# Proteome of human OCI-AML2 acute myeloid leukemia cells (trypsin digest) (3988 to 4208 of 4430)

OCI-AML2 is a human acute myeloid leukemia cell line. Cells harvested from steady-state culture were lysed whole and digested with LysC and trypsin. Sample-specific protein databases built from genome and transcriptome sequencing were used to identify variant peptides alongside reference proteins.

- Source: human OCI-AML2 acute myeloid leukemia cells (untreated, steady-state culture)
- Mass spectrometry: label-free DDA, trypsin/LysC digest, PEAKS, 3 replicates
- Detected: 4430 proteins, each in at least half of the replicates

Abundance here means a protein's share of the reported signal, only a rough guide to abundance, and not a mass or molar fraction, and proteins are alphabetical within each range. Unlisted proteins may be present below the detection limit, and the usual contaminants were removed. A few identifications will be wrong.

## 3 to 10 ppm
- ADAM17
- BCAP29
- BICRA
- BMP2K
- CD37
- CDK11B
- CENPA
- CHCHD6
- CIAO3
- CPQ
- CRACR2A
- CRYZ
- DDHD1
- DDX60L
- DIS3L
- DLGAP5
- DVL2
- DYNC1LI2
- DYRK1A
- ETNK1
- EXOC5
- FAM117B
- FBXO30
- FES
- FLCN
- GGA3
- GINS1
- GMNN
- GOLT1B
- GPN3
- GSTM3
- HINT3
- HOXA5
- INPP4B
- IRF2
- KAT6A
- KMT2C
- LETMD1
- LIMD1
- LRRC20
- LRRC41
- MAP2K7
- MAP3K1
- MAP3K2
- MAP7D3
- MARCHF5
- MBIP
- MED19
- MED8
- METTL17
- MRPS24
- MSL3
- MYSM1
- NCF2
- NDRG2
- NDUFA11
- NEXN
- NF1
- NME3
- NSUN4
- PAN3
- PDCD2
- PITPNC1
- PPFIA1
- PTPN2
- RABL2A
- RABL2B
- RALGAPA2
- RB1CC1
- RBIS
- RBM45
- RMDN3
- RPP14
- RPP40
- SAMD1
- SEC11A
- SLC12A4
- SLC25A40
- SORT1
- SOWAHD
- SPAG5
- SPINT1
- TEX2
- THTPA
- TLK1
- TMED1
- TMEM11
- TMEM161A
- TTC19
- UBN2
- USP16
- UXT
- VIPAS39
- WDFY3
- ZFAND1
- ZFYVE19
- ZKSCAN1

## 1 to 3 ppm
- ABRAXAS1
- AGTPBP1
- AP3D1
- ARMH3
- ARSA
- AURKA
- BLTP3B
- CAMK1D
- CASP6
- CASP8AP2
- CCNL1
- CD300A
- CERS5
- CHML
- CHTF18
- CYTH4
- DCAF11
- DCTN5
- DGCR8
- DPM3
- DTNBP1
- DTX2
- EIF4ENIF1
- EOGT
- ERGIC1
- ESYT2
- EXOG
- EZH2
- FAS
- FASTKD1
- FBXO6
- FTL
- GALC
- GDAP2
- GPATCH11
- GRPEL2
- GTF2H4
- H3C15
- HAUS8
- HCFC1
- HSD17B7
- HSD17B8
- HUS1
- IL1RN
- IMPACT
- JUNB
- KANSL2
- KIF13B
- KIF23
- KMT2B
- MACO1
- MAN1A2
- MAPK8
- MARCHF7
- ME1
- MRPL52
- MTCL2
- MTFR1L
- MYO5A
- NCALD
- NDE1
- NRIP1
- NSD3
- NT5DC3
- OSGEPL1
- PDF
- PEX13
- PIP4K2C
- POLE2
- POTEJ
- PPFIBP2
- PTPRA
- PVR
- RAD51C
- RBCK1
- RIC8A
- RIOK2
- RLIG1
- RMC1
- RNF123
- RTTN
- SEMA4A
- SENP1
- SH3GLB2
- SLC20A1
- SLC38A1
- SLC7A11
- SMAP2
- SP1
- SPG11
- STEAP3
- STX3
- SZT2
- TAF3
- TAF9B
- TGFBRAP1
- TGOLN2
- THAP4
- THEM6
- TK1
- TMC8
- TOR3A
- TRAPPC13
- TRIM26
- TRMT13
- TSEN34
- TUT7
- TYK2
- TYSND1
- TYW3
- UPF3A
- UQCC1
- USE1
- USP34
- WDR13
- XPO6
- YPEL5
- ZBTB10
- ZFC3H1
- ZNF106
- ZNF280D
- ZNF592
- ZNF609
- ZNF629